== Fecal metabolites (positive ion mode) in tumor-bearing mice fed high- versus low-cellulose purified diets ==

Female C57BL/6J mice with subcutaneous B16-OVA melanomas and on anti-PD-1 therapy were fed one of two purified diets. The diets were matched except for cellulose, about 15% versus about 2.5% by weight, and neither contained inulin. Cellulose is an insoluble fiber that adds bulk to the stool but is little fermented in the mouse gut. Feces collected after the sixth antibody dose were analysed by untargeted HILIC LC-MS in positive mode.

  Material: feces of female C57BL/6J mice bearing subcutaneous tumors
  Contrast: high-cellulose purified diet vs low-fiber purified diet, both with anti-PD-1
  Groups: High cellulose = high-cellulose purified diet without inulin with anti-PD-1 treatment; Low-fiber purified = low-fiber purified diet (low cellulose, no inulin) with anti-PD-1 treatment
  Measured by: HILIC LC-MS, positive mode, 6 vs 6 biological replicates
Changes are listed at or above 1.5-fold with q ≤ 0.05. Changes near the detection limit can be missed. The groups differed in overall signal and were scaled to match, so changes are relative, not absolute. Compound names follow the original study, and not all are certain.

Of 231 compounds compared, 40 were higher and 32 lower in “High cellulose” than in “Low-fiber purified”.

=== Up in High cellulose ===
  Creatinine | 10×, 6/6 agree, q=0.006
  LPC 22:6 | 8.9×, 6/6 agree, q=0.001
  Creatine | 7.9×, 6/6 agree, q=0.002
  PE P-35:0 | 5.9×, 6/6 agree, q=0.0002
  PC 16:0/16:1 | 4.8×, 6/6 agree, q=0.0002
  LPC 20:4 | 4.8×, 6/6 agree, q=0.01
  Ornithine | 4.7×, 6/6 agree, q=0.01
  PC 16:0/14:0 | 4.5×, 6/6 agree, q=0.001
  LPC 20:2 | 4.4×, 6/6 agree, q=0.01
  PC 16:0_15:0 | 4.2×, 6/6 agree, q=0.002
  LPC 14:0 | 3.9×, 6/6 agree, q=0.0004
  LPC 20:0 | 3.7×, 6/6 agree, q=0.01
  LPC 20:3 | 3.7×, 6/6 agree, q=0.001
  LPC O-18:0 | 3.6×, 5/6 agree, q=0.02
  LPC 20:1 | 3.6×, 6/6 agree, q=0.02
  N1-Methyl-4-pyridone-3-carboxamide | 3.5×, 6/6 agree, q=0.006
  LPC 18:0 | 3.4×, 6/6 agree, q=0.006
  LPC O-18:1 | 3.2×, 6/6 agree, q=0.002
  LPE O-16:1 | 3.1×, 6/6 agree, q=0.003
  Taurocyamine | 3.1×, 6/6 agree, q=0.008
  LPC 16:0 | 3.1×, 6/6 agree, q=0.002
  PE P-19:1/18:0 | 3×, 6/6 agree, q=0.009
  LPC 22:1 | 3×, 6/6 agree, q=0.02
  Proline betaine | 2.9×, 6/6 agree, q=0.009
  LPE 22:1 | 2.9×, 6/6 agree, q=0.01
  LPC 18:1 | 2.9×, 6/6 agree, q=0.009
  PC 18:2_16:0 | 2.8×, 6/6 agree, q=0.009
  LPE 24:0 | 2.7×, 6/6 agree, q=0.02
  Val-Val | 2.6×, 6/6 agree, q=0.02
  Glycolithocholic acid | 2.6×, 6/6 agree, q=0.02
  Pyroglutamine | 2.6×, 6/6 agree, q=0.02
  LPE 18:2 | 2.4×, 6/6 agree, q=0.02
  LPC 24:0 | 2.4×, 6/6 agree, q=0.02
  SM 18:1;O2/16:0 | 2.4×, 5/6 agree, q=0.03
  LPE 20:0 | 2.3×, 6/6 agree, q=0.02
  CAR 10:1 | 2.3×, 6/6 agree, q=0.02
  Carnitine | 2.1×, 6/6 agree, q=0.02
  N-Acetylornithine | 2.1×, 6/6 agree, q=0.009
  LPC 22:0 | 2.1×, 6/6 agree, q=0.03
  Kynurenine | 1.9×, 6/6 agree, q=0.03

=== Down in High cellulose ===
  Sphingosine | 9.2×, 6/6 agree, q=2e-05
  Oleamide | 9×, 6/6 agree, q=2e-05
  Leucyl-Leucine | 7.6×, 6/6 agree, q=0.001
  3-Ketosphingosine | 7.2×, 6/6 agree, q=4e-05
  Sphinganine | 6.6×, 6/6 agree, q=2e-05
  CAR 17:0 | 5.9×, 6/6 agree, q=0.003
  Palmitoyl serinol | 5.3×, 6/6 agree, q=0.001
  Ser-Leu | 5.2×, 6/6 agree, q=0.01
  4-Hydroxyisoleucine | 4.7×, 6/6 agree, q=0.003
  CAR 18:3 | 4.6×, 6/6 agree, q=0.01
  Lactose | 4×, 6/6 agree, q=0.008
  PC 16:0/22:6 | 3.8×, 6/6 agree, q=0.001
  1-Methyladenosine | 3.6×, 6/6 agree, q=0.002
  CAR 18:1 | 3.3×, 6/6 agree, q=0.02
  2-Aminooctanoic acid | 3×, 6/6 agree, q=0.002
  Sphingosine 20:1;O2 | 3×, 6/6 agree, q=0.02
  5-Methylcytidine | 2.9×, 6/6 agree, q=0.001
  3-Acetylacetanilide | 2.9×, 6/6 agree, q=0.03
  Oleoyl ethyl amide | 2.9×, 5/6 agree, q=0.02
  CAR 11:0;Me2 | 2.8×, 6/6 agree, q=0.002
  N-Acetyllysine | 2.8×, 6/6 agree, q=0.003
  Leucyl-Valine | 2.8×, 6/6 agree, q=0.03
  Oleoylethanolamide | 2.6×, 6/6 agree, q=0.03
  Cytosine | 2.4×, 5/6 agree, q=0.05
  Glycylproline | 2.2×, 5/6 agree, q=0.04
  Thymine | 2.2×, 5/6 agree, q=0.05
  Dimethylglycine | 2.1×, 5/6 agree, q=0.05
  Dimethylarginine | 2.1×, 6/6 agree, q=0.04
  Trimethylhistidine | 2.1×, 5/6 agree, q=0.03
  Glaucasterol | 2×, 6/6 agree, q=0.02
  Trimethyllysine | 1.9×, 6/6 agree, q=0.03
  Glutaminyl-Glutamic acid | 1.6×, 6/6 agree, q=0.04

Many lysophosphatidylcholines rise on the high-cellulose diet, as do creatine and creatinine. Sphingoid bases such as sphingosine, sphinganine and 3-ketosphingosine fall, together with oleamide and several acylcarnitines.